## At1g22330 RRM domain-containing protein in Arabidopsis thaliana

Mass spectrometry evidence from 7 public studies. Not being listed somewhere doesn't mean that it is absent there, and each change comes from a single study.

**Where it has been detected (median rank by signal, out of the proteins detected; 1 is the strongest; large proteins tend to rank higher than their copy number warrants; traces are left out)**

* leaf  #2600 of 4300 (1 study)
* whole plant  #3600 of 7700 (2 studies, 2800 to 4400)
* seedling  #3200 of 5800 (3 studies, 2600 to 3500)

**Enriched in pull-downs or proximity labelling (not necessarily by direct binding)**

* AtGRP7 RNA-bait pull-downs from nuclear protein extract of Arabidopsis thaliana seedlings vs empty-bead pull-downs from nuclear protein extract of Arabidopsis thaliana seedlings; AtGRP7 RNA bait pull-down vs empty beads: quantified only in AtGRP7 RNA bait (n=4)